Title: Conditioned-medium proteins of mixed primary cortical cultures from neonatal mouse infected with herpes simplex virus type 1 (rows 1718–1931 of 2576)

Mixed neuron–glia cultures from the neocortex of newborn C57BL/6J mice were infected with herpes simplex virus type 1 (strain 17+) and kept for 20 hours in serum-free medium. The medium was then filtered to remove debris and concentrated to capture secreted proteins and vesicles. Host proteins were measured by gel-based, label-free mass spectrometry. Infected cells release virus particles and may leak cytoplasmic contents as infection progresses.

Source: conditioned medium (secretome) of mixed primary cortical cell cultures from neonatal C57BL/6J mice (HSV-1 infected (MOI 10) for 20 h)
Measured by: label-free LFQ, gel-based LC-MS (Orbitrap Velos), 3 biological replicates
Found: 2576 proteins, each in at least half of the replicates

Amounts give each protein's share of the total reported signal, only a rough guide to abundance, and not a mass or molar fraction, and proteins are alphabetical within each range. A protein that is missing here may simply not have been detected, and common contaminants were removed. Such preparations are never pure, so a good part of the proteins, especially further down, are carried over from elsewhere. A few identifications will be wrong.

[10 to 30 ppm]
Abhd10, Palmitoyl-protein thioesterase ABHD10, mitochondrial [usual location: mitochondrion]
Abhd11, sn-1-specific diacylglycerol lipase ABHD11 [usual location: mitochondrion]
Abi2, Abl interactor 2 [usual location: cell projection and lamellipodium]
Abraxas2, BRISC complex subunit Abraxas 2 [usual location: cytoplasm and nucleus]
Acp6, Lysophosphatidic acid phosphatase type 6 [usual location: mitochondrion]
Acss1, Acetyl-coenzyme A synthetase 2-like, mitochondrial [usual location: mitochondrion]
Adgrl1, Adhesion G protein-coupled receptor L1 [usual location: cell membrane and cell projection]
Adi1, Acireductone dioxygenase [usual location: cytoplasm and nucleus]
Aif1l, Allograft inflammatory factor 1-like [usual location: cytoplasm and cytoskeleton]
Aimp2, Aminoacyl tRNA synthase complex-interacting multifunctional protein 2 [usual location: cytoplasm and cytosol]
Aldh9a1, 4-trimethylaminobutyraldehyde dehydrogenase [usual location: cytoplasm and cytosol]
Amz2, Archaemetzincin-2
Anapc1, Anaphase-promoting complex subunit 1
Ap3b2, AP-3 complex subunit beta-2 [usual location: cytoplasmic vesicle and clathrin-coated vesicle membrane]
Arf4, ADP-ribosylation factor 4 [usual location: Golgi and membrane]
Atp1b1, Sodium/potassium-transporting ATPase subunit beta-1 [usual location: cell membrane and apical cell membrane]
Atp5f1e, ATP synthase F(1) complex subunit epsilon, mitochondrial [usual location: mitochondrion]
Atp5mf, ATP synthase F(0) complex subunit f, mitochondrial [usual location: mitochondrion]
Atp5po, ATP synthase peripheral stalk subunit OSCP, mitochondrial [usual location: mitochondrion]
Atrx, Transcriptional regulator ATRX [usual location: nucleus and chromosome]
Babam2, BRISC and BRCA1-A complex member 2 [usual location: cytoplasm and nucleus]
Bag3, BAG family molecular chaperone regulator 3 [usual location: nucleus and cytoplasm]
Baiap2, BAR/IMD domain-containing adapter protein 2 [usual location: cytoplasm and membrane]
Birc6, Dual E2 ubiquitin-conjugating enzyme/E3 ubiquitin-protein ligase BIRC6 [usual location: Golgi and endosome]
Brd3, Bromodomain-containing protein 3 [usual location: nucleus and chromosome]
Ca8, Carbonic anhydrase-related protein
Cadps, Calcium-dependent secretion activator 1 [usual location: synapse and cytoplasmic vesicle]
Camk2g, Calcium/calmodulin-dependent protein kinase type II subunit gamma [usual location: sarcoplasmic reticulum membrane]
Ccdc88a, Girdin [usual location: cell membrane and cytoplasm]
Ccs, Copper chaperone for superoxide dismutase [usual location: cytoplasm]
Cd200, OX-2 membrane glycoprotein [usual location: cell membrane]
Cdh11, Cadherin-11 [usual location: cell membrane]
Cdh13, Cadherin-13 [usual location: cell membrane and cytoplasm]
Cdk6, Cyclin-dependent kinase 6 [usual location: cytoplasm and nucleus]
Cdkn2aip, CDKN2A-interacting protein [usual location: nucleus and nucleoplasm]
Chm, Rab proteins geranylgeranyltransferase component A 1 [usual location: cytoplasm and cytosol]
Ciao1, Probable cytosolic iron-sulfur protein assembly protein CIAO1 [usual location: cytoplasm]
Ckap4, Cytoskeleton-associated protein 4 [usual location: endoplasmic reticulum and cell membrane]
Clip1, CAP-Gly domain-containing linker protein 1 [usual location: cytoplasm and cytoskeleton]
Cnot9, CCR4-NOT transcription complex subunit 9 [usual location: nucleus and cytoplasm]
Cnpy3, Protein canopy homolog 3 [usual location: endoplasmic reticulum]
Cntnap2, Contactin-associated protein-like 2 [usual location: membrane and cell projection]
Col12a1, Collagen alpha-1(XII) chain [usual location: secreted and extracellular space]
Commd10, COMM domain-containing protein 10 [usual location: cytoplasm and nucleus]
Comt, Catechol O-methyltransferase [usual location: cytoplasm and cell membrane]
Coro7, Coronin-7 [usual location: Golgi and cytoplasmic vesicle]
Cpox, Oxygen-dependent coproporphyrinogen-III oxidase, mitochondrial [usual location: mitochondrion]
Cpsf1, Cleavage and polyadenylation specificity factor subunit 1 [usual location: nucleus and nucleoplasm]
Csmd1, CUB and sushi domain-containing protein 1 [usual location: membrane]
Csnk2a2, Casein kinase II subunit alpha' [usual location: nucleus and cytoplasm]
Csnk2b, Casein kinase II subunit beta [usual location: nucleus]
Ctps1, CTP synthase 1 [usual location: cytoplasm and cytosol]
Cul2, Cullin-2 [usual location: nucleus]
Cul4a, Cullin-4A
Dcaf7, DDB1- and CUL4-associated factor 7 [usual location: cytoplasm and nucleus]
Dctn5, Dynactin subunit 5 [usual location: cytoplasm and cytoskeleton]
Dcxr, L-xylulose reductase [usual location: membrane and apical cell membrane]
Dguok, Deoxyguanosine kinase, mitochondrial [usual location: mitochondrion and cytoplasm]
Dhps, Deoxyhypusine synthase
Diablo, Diablo IAP-binding mitochondrial protein [usual location: mitochondrion and cytoplasm]
Dis3, Exosome complex exonuclease RRP44 [usual location: cytoplasm and nucleus]
Dkc1, H/ACA ribonucleoprotein complex subunit DKC1 [usual location: nucleus and nucleolus]
Dnaja2, DnaJ homolog subfamily A member 2 [usual location: membrane]
Dnajc13, DnaJ heat shock protein family (Hsp40) member C13
Dnmt3a, DNA (cytosine-5)-methyltransferase 3A [usual location: nucleus and chromosome]
Dpp8, Dipeptidyl peptidase 8 [usual location: cytoplasm]
Dpp9, Dipeptidyl peptidase 9 [usual location: cytoplasm and cytosol]
Dtd2, D-aminoacyl-tRNA deacylase 2 [usual location: cytoplasm]
Dync1i1, Cytoplasmic dynein 1 intermediate chain 1 [usual location: cytoplasm and chromosome]
Efemp2, EGF-containing fibulin-like extracellular matrix protein 2 [usual location: secreted and extracellular space]
Eif2b1, Translation initiation factor eIF2B subunit alpha [usual location: cytoplasm and cytosol]
Eif2b2, Translation initiation factor eIF2B subunit beta [usual location: cytoplasm and cytosol]
Eif5, Eukaryotic translation initiation factor 5 [usual location: cytoplasm]
Elavl4, ELAV-like protein 4 [usual location: cytoplasm and perikaryon]
Exosc7, Exosome complex exonuclease RRP42 [usual location: nucleus and nucleolus]
Extl2, Exostosin-like 2 [usual location: endoplasmic reticulum]
Fahd1, Oxaloacetate tautomerase FAHD1, mitochondrial [usual location: mitochondrion and cytoplasm]
Fam98b, Protein FAM98B [usual location: nucleus and cytoplasm]
Fbl, rRNA 2'-O-methyltransferase fibrillarin [usual location: nucleus and nucleolus]
Fbxo22, F-box only protein 22 [usual location: cytoplasm and myofibril]
Fen1, Flap endonuclease 1 [usual location: nucleus and nucleolus]
Fnbp1l, Formin-binding protein 1-like [usual location: cytoplasm and cytoskeleton]
Fntb, Protein farnesyltransferase subunit beta
Fyco1, FYVE and coiled-coil domain-containing protein 1 [usual location: cytoplasmic vesicle and autophagosome]
Galnt16, Polypeptide N-acetylgalactosaminyltransferase 16 [usual location: Golgi]
Galnt2, Polypeptide N-acetylgalactosaminyltransferase 2 [usual location: Golgi and secreted]
Gatad2b, Transcriptional repressor p66-beta [usual location: nucleus and chromosome]
Gmds, GDP-mannose 4,6 dehydratase
Hikeshi, Protein Hikeshi [usual location: cytoplasm and cytosol]
Hip1, Huntingtin-interacting protein 1 [usual location: cytoplasm and nucleus]
Homer1, Homer protein homolog 1 [usual location: cytoplasm and postsynaptic density]
Iars2, Isoleucine--tRNA ligase, mitochondrial [usual location: mitochondrion]
Ift22, Intraflagellar transport protein 22 homolog [usual location: cell projection and cilium]
Igsf8, Immunoglobulin superfamily member 8 [usual location: cell membrane]
Islr2, Immunoglobulin superfamily containing leucine-rich repeat protein 2 [usual location: cell membrane]
Itgb1, Integrin beta-1 [usual location: cell membrane and cell projection]
Itpr1, Inositol 1,4,5-trisphosphate-gated calcium channel ITPR1 [usual location: endoplasmic reticulum and cytoplasmic vesicle]
Ivd, Isovaleryl-CoA dehydrogenase, mitochondrial [usual location: mitochondrion]
Kidins220, Kinase D-interacting substrate of 220 kDa
Kif2a, Kinesin-like protein KIF2A [usual location: cytoplasm and cytoskeleton]
Kras, GTPase KRas [usual location: cell membrane and endomembrane system]
Kyat1, Kynurenine--oxoglutarate transaminase 1 [usual location: cytoplasm and cytosol]
Lactb2, Endoribonuclease LACTB2 [usual location: mitochondrion]
Lama5, Laminin subunit alpha-5 [usual location: secreted and extracellular space]
Lfng, Beta-1,3-N-acetylglucosaminyltransferase lunatic fringe [usual location: Golgi]
Lrpprc, Leucine-rich PPR motif-containing protein, mitochondrial [usual location: mitochondrion and nucleus]
Man2b1, Lysosomal alpha-mannosidase [usual location: lysosome]
Map2k1, Dual specificity mitogen-activated protein kinase kinase 1 [usual location: cytoplasm and cytoskeleton]
Map6, Microtubule-associated protein 6 [usual location: cytoplasm and cytoskeleton]
Mapda, N6-Methyl-AMP deaminase
Mapk14, Mitogen-activated protein kinase 14 [usual location: cytoplasm and nucleus]
Mapk8ip3, C-Jun-amino-terminal kinase-interacting protein 3 [usual location: cytoplasm and Golgi]
Mcm7, DNA replication licensing factor MCM7 [usual location: nucleus and chromosome]
Mecp2, Methyl-CpG-binding protein 2 [usual location: nucleus]
Metap1, Methionine aminopeptidase 1 [usual location: cytoplasm]
Mindy1, Ubiquitin carboxyl-terminal hydrolase MINDY-1
Mrpl19, Large ribosomal subunit protein bL19m [usual location: mitochondrion]
Msi2, RNA-binding protein Musashi homolog 2 [usual location: cytoplasm]
Mta1, Metastasis-associated protein MTA1 [usual location: nucleus and cytoplasm]
Naaa, N-acylethanolamine-hydrolyzing acid amidase [usual location: lysosome and membrane]
Naga, Alpha-N-acetylgalactosaminidase [usual location: lysosome]
Naxd, ATP-dependent (S)-NAD(P)H-hydrate dehydratase [usual location: mitochondrion]
Ncan, Neurocan core protein [usual location: secreted]
Ncs1, Neuronal calcium sensor 1 [usual location: Golgi and postsynaptic density]
Ndrg1, Protein NDRG1 [usual location: cytoplasm and cytosol]
Ndst1, Bifunctional heparan sulfate N-deacetylase/N-sulfotransferase 1 [usual location: Golgi]
Ndufs1, NADH-ubiquinone oxidoreductase 75 kDa subunit, mitochondrial [usual location: mitochondrion]
Necap2, Adaptin ear-binding coat-associated protein 2 [usual location: cytoplasmic vesicle and clathrin-coated vesicle membrane]
Nlgn4l, Neuroligin 4-like [usual location: cell membrane and postsynaptic cell membrane]
Nme3, Nucleoside diphosphate kinase 3 [usual location: mitochondrion and cytoplasm]
Nop58, Nucleolar protein 58 [usual location: nucleus and nucleolus]
Nt5c, 5'(3')-deoxyribonucleotidase, cytosolic type [usual location: cytoplasm]
Ntrk2, BDNF/NT-3 growth factors receptor [usual location: cell membrane and endosome membrane]
Nup214, Nuclear pore complex protein Nup214 [usual location: nucleus and nuclear pore complex]
Oxsr1, Serine/threonine-protein kinase OSR1 [usual location: cytoplasm]
Pcdh7, Protocadherin 7
Pdlim4, PDZ and LIM domain protein 4 [usual location: cytoplasm and cytoskeleton]
Pgam5, Serine/threonine-protein phosphatase PGAM5, mitochondrial [usual location: mitochondrion]
Pgpep1, Pyroglutamyl-peptidase 1 [usual location: cytoplasm]
Phax, Phosphorylated adapter RNA export protein [usual location: nucleus and nucleoplasm]
Pkp1, Plakophilin-1 [usual location: nucleus and cytoplasm]
Plat, Tissue-type plasminogen activator [usual location: secreted and extracellular space]
Plin3, Perilipin-3 [usual location: lipid droplet and endosome membrane]
Pnpt1, Polyribonucleotide nucleotidyltransferase 1, mitochondrial [usual location: cytoplasm and mitochondrion]
Pofut1, GDP-fucose protein O-fucosyltransferase 1 [usual location: endoplasmic reticulum]
Polr2d, DNA-directed RNA polymerase II subunit RPB4 [usual location: nucleus]
Polr2i, DNA-directed RNA polymerase II subunit RPB9 [usual location: nucleus and nucleolus]
Ppif, Peptidyl-prolyl cis-trans isomerase F, mitochondrial [usual location: mitochondrion]
Pqbp1, Polyglutamine-binding protein 1 [usual location: nucleus and cytoplasmic granule]
Prrc2a, Protein PRRC2A [usual location: cytoplasm and nucleus]
Psd3, PH and SEC7 domain-containing protein 3 [usual location: cell membrane and cell projection]
Pygl, Glycogen phosphorylase, liver form [usual location: cytoplasm and cytosol]
Q9CYS6, Uncharacterized protein C2orf72 homolog
Rab5b, Ras-related protein Rab-5B [usual location: cell membrane and early endosome membrane]
Rabgap1l, Rab GTPase-activating protein 1-like [usual location: early endosome and Golgi]
Rabggta, Geranylgeranyl transferase type-2 subunit alpha
Raly, RNA-binding protein Raly [usual location: nucleus]
Ranbp2, E3 SUMO-protein ligase RanBP2 [usual location: nucleus and nuclear pore complex]
Rbm12, RNA-binding protein 12 [usual location: nucleus]
Rbm14, RNA-binding protein 14 [usual location: nucleus and nucleolus]
Rbmx, RNA-binding motif protein, X chromosome [usual location: nucleus]
Rnaseh2b, Ribonuclease H2 subunit B [usual location: nucleus]
Rpl22l1, Ribosomal protein eL22-like 1
Rpl36, Large ribosomal subunit protein eL36 [usual location: cytoplasm and cytosol]
Rpl36a, Large ribosomal subunit protein eL42 [usual location: cytoplasm]
Rpl37a, Large ribosomal subunit protein eL43 [usual location: cytoplasm]
Rps5, Small ribosomal subunit protein uS7 [usual location: cytoplasm and nucleus]
Rraga/Rragb, Ras-related GTP-binding protein A [usual location: cytoplasm and nucleus]
Rrm1, Ribonucleoside-diphosphate reductase large subunit [usual location: cytoplasm]
Rwdd1, RWD domain-containing protein 1
S100b, Protein S100-B [usual location: cytoplasm and nucleus]
Sar1a, Small COPII coat GTPase SAR1A [usual location: endoplasmic reticulum and Golgi]
Scrn3, Secernin-3
Sdha, Succinate dehydrogenase [ubiquinone] flavoprotein subunit, mitochondrial [usual location: mitochondrion]
Sec24a, Protein transport protein Sec24A [usual location: cytoplasmic vesicle and copii-coated vesicle membrane]
Serping1, Plasma protease C1 inhibitor [usual location: secreted]
Sez6l2, Seizure 6-like protein 2 [usual location: cell membrane and endoplasmic reticulum]
Sf3b6, Splicing factor 3B subunit 6 [usual location: nucleus]
Sfrp1, Secreted frizzled-related protein 1 [usual location: secreted]
Skic3, Superkiller complex protein 3 [usual location: cytoplasm and nucleus]
Slc7a5, Large neutral amino acids transporter small subunit 1 [usual location: apical cell membrane and cell membrane]
Smarca5, SWI/SNF-related matrix-associated actin-dependent regulator of chromatin subfamily A member 5 [usual location: nucleus and chromosome]
Smarcc1, SWI/SNF complex subunit SMARCC1 [usual location: nucleus and cytoplasm]
Smarcd1, SWI/SNF-related matrix-associated actin-dependent regulator of chromatin subfamily D member 1 [usual location: nucleus]
Smc4, Structural maintenance of chromosomes protein 4 [usual location: nucleus and cytoplasm]
Sod3, Extracellular superoxide dismutase [Cu-Zn] [usual location: secreted and extracellular space]
Spta1, Spectrin alpha chain, erythrocytic 1 [usual location: cytoplasm and cytoskeleton]
Srgap3, SLIT-ROBO Rho GTPase-activating protein 3
Stag1, Cohesin subunit SA-1 [usual location: nucleus and chromosome]
Stambp, STAM-binding protein [usual location: nucleus and membrane]
Strbp, Spermatid perinuclear RNA-binding protein [usual location: cytoplasm and cytoskeleton]
Tab1, TGF-beta-activated kinase 1 and MAP3K7-binding protein 1 [usual location: cytoplasm and cytosol]
Tardbp, TAR DNA-binding protein 43 [usual location: nucleus and cytoplasm]
Tfam, Transcription factor A, mitochondrial [usual location: mitochondrion and nucleus]
Thoc6, THO complex subunit 6 homolog [usual location: nucleus]
Thyn1, Thymocyte nuclear protein 1 [usual location: nucleus]
Timm10, Mitochondrial import inner membrane translocase subunit Tim10 [usual location: mitochondrion]
Tnpo3, Transportin-3 [usual location: nucleus and cytoplasm]
Top2a, DNA topoisomerase 2-alpha [usual location: cytoplasm and nucleus]
Tspan3, Tetraspanin-3 [usual location: membrane]
Txn2, Thioredoxin, mitochondrial [usual location: mitochondrion]
Ubqln1, Ubiquilin-1 [usual location: nucleus and cytoplasm]
Unc119b, Protein unc-119 homolog B [usual location: cell projection and cilium]
Usp24, Ubiquitin carboxyl-terminal hydrolase 24
Usp47, Ubiquitin carboxyl-terminal hydrolase 47 [usual location: cytoplasm]
Vasp, Vasodilator-stimulated phosphoprotein [usual location: cytoplasm and cytoskeleton]
Vps37b, Vacuolar protein sorting-associated protein 37B [usual location: late endosome membrane]
Vps53, Vacuolar protein sorting-associated protein 53 homolog [usual location: Golgi and endosome membrane]
Vsnl1, Visinin-like protein 1
Vstm2l, V-set and transmembrane domain-containing protein 2-like protein
Vti1b, Vesicle transport through interaction with t-SNAREs homolog 1B [usual location: early endosome membrane and late endosome membrane]
Zc3h15, Zinc finger CCCH domain-containing protein 15 [usual location: cytoplasm and nucleus]
Zc3h18, Zinc finger CCCH domain-containing protein 18 [usual location: nucleus]
Znrd2, Protein ZNRD2 [usual location: cytoplasm]